BT_4312 – serine--tRNA ligase (EC 6.1.1.11) (Seryl-tRNA synthetase) in Bacteroides thetaiotaomicron

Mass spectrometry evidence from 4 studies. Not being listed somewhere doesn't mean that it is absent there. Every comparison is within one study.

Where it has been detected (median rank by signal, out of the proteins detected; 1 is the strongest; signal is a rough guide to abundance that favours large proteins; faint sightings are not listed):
  cultured cells | no. 260 of 1900 (4 studies, 110 to 360)
  cultured cells (Bacteroides thetaiotaomicron with Agathobacter rectalis) | no. 340 of 2000 (1 study)

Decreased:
  Bacteroides thetaiotaomicron VPI-5482 cultures in minimal medium; egg-white protein vs glucose as sole carbon source: 1.9x (n=3)
  Bacteroides thetaiotaomicron VPI-5482 cultures in minimal medium; mucin vs glucose as sole carbon source: 1.9x (n=3)
  Bacteroides thetaiotaomicron VPI-5482 cultures in minimal medium; soy protein vs glucose as sole carbon source: 1.9x (n=3)
  whole cells of Bacteroides thetaiotaomicron VPI-5482; rokA (glucokinase) deletion vs wild type: 1.6x (n=5)
  whole cells of Bacteroides thetaiotaomicron VPI-5482; rokA deletion in ppGpp0 background vs ppGpp0 alone: 1.7x (n=6)